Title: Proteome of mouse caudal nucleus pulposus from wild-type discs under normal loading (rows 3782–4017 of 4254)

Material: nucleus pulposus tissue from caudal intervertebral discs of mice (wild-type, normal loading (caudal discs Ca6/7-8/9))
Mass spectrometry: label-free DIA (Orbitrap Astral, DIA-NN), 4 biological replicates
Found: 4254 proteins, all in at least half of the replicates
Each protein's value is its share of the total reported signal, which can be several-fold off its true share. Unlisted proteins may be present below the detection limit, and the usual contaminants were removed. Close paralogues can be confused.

Arhgap10 Rho GTPase-activating protein 10; 4.1 ppm
Arhgef6 Rho guanine nucleotide exchange factor 6; 4.1 ppm
Dhrsx Polyprenol dehydrogenase; 4.1 ppm
Rtf1 RNA polymerase-associated protein RTF1 homolog; 4.1 ppm
D17h6s53e Uncharacterized protein C6orf47 homolog; 4.1 ppm
Xpo4 Exportin-4; 4.1 ppm
Fubp3 Far upstream element (FUSE) binding protein 3; 4.1 ppm
Slc4a1ap Solute carrier family 4 (anion exchanger), member 1, adaptor protein; 4.1 ppm
Ndufaf7 Protein arginine methyltransferase NDUFAF7, mitochondrial; 4.1 ppm
Fhod1 FH1/FH2 domain-containing protein 1; 4.1 ppm
Ctcf Transcriptional repressor CTCF; 4.1 ppm
Abl2 Tyrosine-protein kinase ABL2; 4.1 ppm
Plekhm2 Pleckstrin homology domain-containing family M member 2; 4.1 ppm
Acox3 Peroxisomal acyl-coenzyme A oxidase 3; 4 ppm
Scaf1 Splicing factor, arginine/serine-rich 19; 4 ppm
Gm42715 Snf2-related CREBBP activator protein; 4 ppm
Babam1 BRISC and BRCA1-A complex member 1; 4 ppm
Ltbp1 Latent-transforming growth factor beta-binding protein 1; 4 ppm
Ndor1 NADPH-dependent diflavin oxidoreductase 1; 4 ppm
Nfatc2 Nuclear factor of activated T-cells, cytoplasmic 2; 4 ppm
Rb1cc1 RB1-inducible coiled-coil protein 1; 4 ppm
Fam151b Protein FAM151B; 4 ppm
Arsb Arylsulfatase B; 4 ppm
Cdkl5 Cyclin-dependent kinase-like 5; 4 ppm
Scai Protein SCAI; 4 ppm
Pamr1 Inactive serine protease PAMR1; 4 ppm
Nf2 Merlin; 4 ppm
Pde4d 3',5'-cyclic-AMP phosphodiesterase 4D; 4 ppm
Nap1l4 Nucleosome assembly protein 1-like 4; 4 ppm
Glb1l Beta-galactosidase-1-like protein; 4 ppm
Ncbp1 Nuclear cap-binding protein subunit 1; 3.9 ppm
Chd2 Chromodomain-helicase-DNA-binding protein 2; 3.9 ppm
Tmem192 Transmembrane protein 192; 3.9 ppm
Hmox2 Heme oxygenase 2; 3.9 ppm
Kptn KICSTOR complex protein kaptin; 3.9 ppm
Synrg Synergin gamma; 3.9 ppm
Ctdp1 RNA polymerase II subunit A C-terminal domain phosphatase; 3.9 ppm
Tmtc3 Protein O-mannosyl-transferase TMTC3; 3.9 ppm
Tctn1 Tectonic-1; 3.9 ppm
Baiap2l1 BAR/IMD domain-containing adapter protein 2-like 1; 3.9 ppm
S100a1 Protein S100-A1; 3.9 ppm
Arhgef17 Rho guanine nucleotide exchange factor 17; 3.8 ppm
Pum2 Pumilio homolog 2; 3.8 ppm
Arhgef5 Rho guanine nucleotide exchange factor 5; 3.8 ppm
Npr2 Atrial natriuretic peptide receptor 2; 3.8 ppm
Nup188 Nucleoporin NUP188; 3.8 ppm
Klc4 Kinesin light chain 4; 3.8 ppm
Luc7l Putative RNA-binding protein Luc7-like 1; 3.8 ppm
Slc38a1 Sodium-coupled neutral amino acid symporter 1; 3.8 ppm
Akap10 A-kinase anchor protein 10, mitochondrial; 3.8 ppm
Obsl1 Obscurin-like protein 1; 3.8 ppm
Tmub1 Transmembrane and ubiquitin-like domain-containing protein 1; 3.8 ppm
Brpf1 Peregrin; 3.8 ppm
Mrpl19 Large ribosomal subunit protein bL19m; 3.8 ppm
Sema3b Semaphorin-3B; 3.7 ppm
Dcakd Dephospho-CoA kinase domain-containing protein; 3.7 ppm
Rgn Regucalcin; 3.7 ppm
Rit1 GTP-binding protein Rit1; 3.7 ppm
Fut8 Alpha-(1,6)-fucosyltransferase; 3.7 ppm
Ttc7a Tetratricopeptide repeat protein 7A; 3.7 ppm
Ap4e1 AP-4 complex subunit epsilon-1; 3.7 ppm
Ldlr Low-density lipoprotein receptor; 3.7 ppm
Usp16 Ubiquitin carboxyl-terminal hydrolase 16; 3.7 ppm
Rnpep Aminopeptidase B; 3.7 ppm
Nfx1 Transcriptional repressor NF-X1; 3.7 ppm
Dbn1 Drebrin; 3.7 ppm
Kng1 Kininogen-1; 3.7 ppm
Wnt9a Protein Wnt-9a; 3.7 ppm
Cnot9 CCR4-NOT transcription complex subunit 9; 3.7 ppm
C1galt1 Glycoprotein-N-acetylgalactosamine 3-beta-galactosyltransferase 1; 3.7 ppm
Trmt5 tRNA (guanine(37)-N(1))-methyltransferase; 3.6 ppm
Shroom2 Protein Shroom2; 3.6 ppm
Abca3 Phospholipid-transporting ATPase ABCA3; 3.6 ppm
Dnttip2 Deoxynucleotidyltransferase terminal-interacting protein 2; 3.6 ppm
Itch E3 ubiquitin-protein ligase Itchy; 3.6 ppm
Mon2 Protein MON2 homolog; 3.6 ppm
Dnmbp Dynamin-binding protein; 3.6 ppm
Pml Protein PML; 3.6 ppm
Smc1b Structural maintenance of chromosomes protein 1B; 3.6 ppm
Ubxn10 UBX domain-containing protein 10; 3.6 ppm
Dalrd3 DALR anticodon-binding domain-containing protein 3; 3.6 ppm
Ttc3 E3 ubiquitin-protein ligase TTC3; 3.5 ppm
Psmd10 26S proteasome non-ATPase regulatory subunit 10; 3.5 ppm
Rnf20 E3 ubiquitin-protein ligase BRE1A; 3.5 ppm
Xpo5 Exportin-5; 3.5 ppm
Zftraf1 Zinc finger TRAF-type-containing protein 1; 3.5 ppm
Cnot11 CCR4-NOT transcription complex subunit 11; 3.5 ppm
P4ha3 Prolyl 4-hydroxylase subunit alpha-3; 3.5 ppm
Ddx56 Probable ATP-dependent RNA helicase DDX56; 3.5 ppm
Eml4 Echinoderm microtubule-associated protein-like 4; 3.5 ppm
Man1b1 Endoplasmic reticulum mannosyl-oligosaccharide 1,2-alpha-mannosidase; 3.5 ppm
Ppp4r2 Serine/threonine-protein phosphatase 4 regulatory subunit 2; 3.5 ppm
Uhrf2 E3 ubiquitin-protein ligase UHRF2; 3.5 ppm
Sema4b Semaphorin-4B; 3.5 ppm
Dcun1d5 DCN1-like protein 5; 3.5 ppm
Usp38 Ubiquitin carboxyl-terminal hydrolase 38; 3.5 ppm
Specc1l Cytospin-A; 3.4 ppm
Rrp1 Ribosomal RNA processing protein 1 homolog A; 3.4 ppm
Trip10 Cdc42-interacting protein 4; 3.4 ppm
Sytl2 Synaptotagmin-like protein 2; 3.4 ppm
Tnpo2 Transportin-2; 3.4 ppm
Arhgap27 Rho GTPase-activating protein 27; 3.4 ppm
Vps8 Vacuolar protein sorting-associated protein 8 homolog; 3.4 ppm
Dhx8 ATP-dependent RNA helicase DHX8; 3.4 ppm
Phaf1 Phagosome assembly factor 1; 3.4 ppm
Unc13d Protein unc-13 homolog D; 3.4 ppm
Uvrag UV radiation resistance-associated protein; 3.3 ppm
Uck1 Uridine-cytidine kinase 1; 3.3 ppm
Utp18 U3 small nucleolar RNA-associated protein 18 homolog; 3.3 ppm
Ppm1g Protein phosphatase 1G; 3.3 ppm
Lifr Leukemia inhibitory factor receptor; 3.3 ppm
Ash2l Set1/Ash2 histone methyltransferase complex subunit ASH2; 3.3 ppm
Wwox WW domain-containing oxidoreductase; 3.3 ppm
Ralgps2 Ras-specific guanine nucleotide-releasing factor RalGPS2; 3.3 ppm
Sdf2l1 Stromal cell-derived factor 2-like protein 1; 3.3 ppm
Tmem165 Putative divalent cation/proton antiporter TMEM165; 3.3 ppm
Plxna2 Plexin-A2; 3.3 ppm
Me2 NAD-dependent malic enzyme, mitochondrial; 3.3 ppm
Cyp2s1 Cytochrome P450 2S1; 3.3 ppm
Zpr1 Zinc finger protein ZPR1; 3.3 ppm
Zzef1 Zinc finger ZZ-type and EF-hand domain-containing protein 1; 3.2 ppm
Brap BRCA1-associated protein; 3.2 ppm
Jak1 Tyrosine-protein kinase JAK1; 3.2 ppm
Ptgr1 Prostaglandin reductase 1; 3.2 ppm
Nup35 Nucleoporin NUP35; 3.2 ppm
Dync2i1 Cytoplasmic dynein 2 intermediate chain 1; 3.2 ppm
Vps50 Syndetin; 3.2 ppm
Iap IgE-binding protein; 3.2 ppm
Mpp7 MAGUK p55 subfamily member 7; 3.2 ppm
Mgat2 Alpha-1,6-mannosyl-glycoprotein 2-beta-N-acetylglucosaminyltransferase; 3.2 ppm
Stard10 START domain-containing protein 10; 3.2 ppm
Becn1 Beclin-1; 3.1 ppm
Mccc2 Methylcrotonoyl-CoA carboxylase beta chain, mitochondrial; 3.1 ppm
Dcun1d3 DCN1-like protein 3; 3.1 ppm
Mdc1 Mediator of DNA damage checkpoint protein 1; 3.1 ppm
Ccnh Cyclin-H; 3.1 ppm
Nlgn2 Neuroligin-2; 3.1 ppm
Glt8d1 Glycosyltransferase 8 domain-containing protein 1; 3.1 ppm
Timmdc1 Complex I assembly factor TIMMDC1, mitochondrial; 3.1 ppm
Tmem151a Transmembrane protein 151A; 3.1 ppm
Prkcd Protein kinase C delta type; 3.1 ppm
Ncor1 Nuclear receptor corepressor 1; 3 ppm
Atad3a ATPase family AAA domain-containing protein 3A; 3 ppm
Serpinb6b NK13; 3 ppm
Idua Alpha-L-iduronidase; 3 ppm
Spats2l SPATS2-like protein; 3 ppm
Lrrc41 Leucine-rich repeat-containing protein 41; 3 ppm
Gpr89 Golgi pH regulator; 3 ppm
Gldn Gliomedin; 3 ppm
Ppil2 RING-type E3 ubiquitin-protein ligase PPIL2; 3 ppm
Urgcp Up-regulator of cell proliferation; 3 ppm
Csgalnact2 Chondroitin sulfate N-acetylgalactosaminyltransferase 2; 3 ppm
Tnrc6b Trinucleotide repeat-containing gene 6B protein; 3 ppm
Serpina1d Alpha-1-antitrypsin 1-4; 3 ppm
Mid2 Probable E3 ubiquitin-protein ligase MID2; 3 ppm
Vps13d Vacuolar protein sorting 13D; 3 ppm
Trio Triple functional domain protein; 2.9 ppm
Rubcn Run domain Beclin-1-interacting and cysteine-rich domain-containing protein; 2.9 ppm
Zfx Zinc finger X-chromosomal protein; 2.9 ppm
Haus6 HAUS augmin-like complex, subunit 6; 2.9 ppm
Slc25a40 Mitochondrial glutathione transporter SLC25A40; 2.9 ppm
Ankib1 Ankyrin repeat and IBR domain-containing protein 1; 2.9 ppm
Rsrc2 Arginine/serine-rich coiled-coil protein 2; 2.9 ppm
Dennd5a DENN domain-containing protein 5A; 2.9 ppm
Rfc3 Replication factor C subunit 3; 2.8 ppm
Cpsf2 Cleavage and polyadenylation specificity factor subunit 2; 2.8 ppm
Acsf3 Malonate--CoA ligase ACSF3, mitochondrial; 2.8 ppm
Taok2 Serine/threonine-protein kinase TAO2; 2.8 ppm
Ggt1 Glutathione hydrolase 1 proenzyme; 2.8 ppm
Smg6 Telomerase-binding protein EST1A; 2.8 ppm
Dennd2a DENN domain-containing protein 2A; 2.8 ppm
Zyx Zyxin; 2.8 ppm
Sestd1 SEC14 domain and spectrin repeat-containing protein 1; 2.8 ppm
Reps1 RalBP1-associated Eps domain-containing protein 1; 2.8 ppm
Mylk2 Myosin light chain kinase 2, skeletal/cardiac muscle; 2.8 ppm
Wdfy3 WD repeat and FYVE domain-containing protein 3; 2.8 ppm
Hspe1 10 kDa heat shock protein, mitochondrial; 2.8 ppm
Sh3pxd2b SH3 and PX domain-containing protein 2B; 2.8 ppm
Mtor Serine/threonine-protein kinase mTOR; 2.8 ppm
Usp30 Ubiquitin carboxyl-terminal hydrolase 30; 2.8 ppm
Dazap1 DAZ-associated protein 1; 2.8 ppm
Lrch3 DISP complex protein LRCH3; 2.8 ppm
Fbxw11 F-box/WD repeat-containing protein 11; 2.8 ppm
Cstf1 Cleavage stimulation factor subunit 1; 2.8 ppm
Nfat5 Nuclear factor of activated T-cells 5; 2.8 ppm
Usp54 Ubiquitin carboxyl-terminal hydrolase 54; 2.7 ppm
Otud4 OTU domain-containing protein 4; 2.7 ppm
Emp2 Epithelial membrane protein 2; 2.7 ppm
Prpf39 Pre-mRNA-processing factor 39; 2.7 ppm
Cbx3 Chromobox protein homolog 3; 2.7 ppm
Kdm4c Lysine-specific demethylase 4C; 2.7 ppm
Gtf2e1 General transcription factor IIE subunit 1; 2.7 ppm
Cwc27 Spliceosome-associated protein CWC27 homolog; 2.7 ppm
Zbtb21 Zinc finger and BTB domain containing 21; 2.7 ppm
Ncor2 Nuclear receptor corepressor 2; 2.7 ppm
Slc9a6 Sodium/hydrogen exchanger 6; 2.7 ppm
Sardh Sarcosine dehydrogenase, mitochondrial; 2.7 ppm
Myom1 Myomesin-1; 2.6 ppm
Gstcd Glutathione S-transferase C-terminal domain-containing protein; 2.6 ppm
Rpf2 Ribosome production factor 2 homolog; 2.6 ppm
Eml3 Echinoderm microtubule-associated protein-like 3; 2.6 ppm
Endou Uridylate-specific endoribonuclease; 2.6 ppm
Ylpm1 YLP motif containing 1; 2.6 ppm
Bpgm Bisphosphoglycerate mutase; 2.6 ppm
Ppp1r10 Serine/threonine-protein phosphatase 1 regulatory subunit 10; 2.6 ppm
Pdzd2 PDZ domain containing 2; 2.6 ppm
Smc4 Structural maintenance of chromosomes protein 4; 2.6 ppm
Ddah2 Putative hydrolase DDAH2; 2.6 ppm
Fndc3b Fibronectin type III domain-containing protein 3B; 2.6 ppm
Selenof Selenoprotein F; 2.6 ppm
Cdk9 Cyclin-dependent kinase 9; 2.5 ppm
Bak1 Bcl-2 homologous antagonist/killer; 2.5 ppm
Dpt Dermatopontin; 2.5 ppm
Dnajb2 DnaJ homolog subfamily B member 2; 2.5 ppm
Polr3a DNA-directed RNA polymerase subunit; 2.5 ppm
Lig1 DNA ligase 1; 2.5 ppm
Eed Polycomb protein EED; 2.5 ppm
Wdr43 WD repeat-containing protein 43; 2.5 ppm
Hps4 BLOC-3 complex member HPS4; 2.5 ppm
Dock9 Dedicator of cytokinesis protein 9; 2.5 ppm
Aspscr1 Tether containing UBX domain for GLUT4; 2.5 ppm
Trpm7 Transient receptor potential cation channel subfamily M member 7; 2.5 ppm
Crispld1 Cysteine-rich secretory protein LCCL domain-containing 1; 2.5 ppm
Sirt5 NAD-dependent protein deacylase sirtuin-5, mitochondrial; 2.5 ppm
Nat10 RNA cytidine acetyltransferase; 2.4 ppm
Ftsj1 tRNA (cytidine(32)/guanosine(34)-2'-O)-methyltransferase; 2.4 ppm
Gopc Golgi-associated PDZ and coiled-coil motif-containing protein; 2.4 ppm
Gpx7 Glutathione peroxidase 7; 2.4 ppm
Brix1 Ribosome biogenesis protein BRX1 homolog; 2.4 ppm
Ddx39a ATP-dependent RNA helicase DDX39A; 2.4 ppm
Hectd2 Probable E3 ubiquitin-protein ligase HECTD2; 2.4 ppm
Xpc DNA repair protein complementing XP-C cells homolog; 2.4 ppm
Cbx4 E3 SUMO-protein ligase CBX4; 2.4 ppm
Lcn2 Neutrophil gelatinase-associated lipocalin; 2.4 ppm
Ecm2 Extracellular matrix protein 2; 2.4 ppm
Nfatc1 Nuclear factor of activated T-cells, cytoplasmic 1; 2.4 ppm